TGGT1_226960 – Pyrophosphate--fructose 6-phosphate 1-phosphotransferase in Toxoplasma gondii

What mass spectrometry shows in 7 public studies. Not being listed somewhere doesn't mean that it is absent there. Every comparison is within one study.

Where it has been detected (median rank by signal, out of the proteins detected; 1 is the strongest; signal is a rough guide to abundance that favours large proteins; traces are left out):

tachyzoites  no. 16 of 4400 (3 studies, 11 to 26)
cultured cells  no. 28 of 2600 (1 study)

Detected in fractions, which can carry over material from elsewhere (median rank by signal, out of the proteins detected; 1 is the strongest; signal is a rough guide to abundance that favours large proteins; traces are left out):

tachyzoites, secreted proteins  no. 31 of 610 (1 study)
tachyzoites, exosomes  no. 39 of 320 (1 study)
tachyzoites, ectosomes  no. 51 of 230 (1 study)
tachyzoites, vesicle-depleted supernatant  no. 77 of 510 (1 study)

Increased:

cultured human cells | Toxoplasma gondii infection vs uninfected | 20× (n=6)

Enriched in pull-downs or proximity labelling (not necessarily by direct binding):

anti-HA immunoprecipitations from Toxoplasma gondii tachyzoites | SDHB-HA pull-down vs QCR2-HA pull-down | 2× (n=4)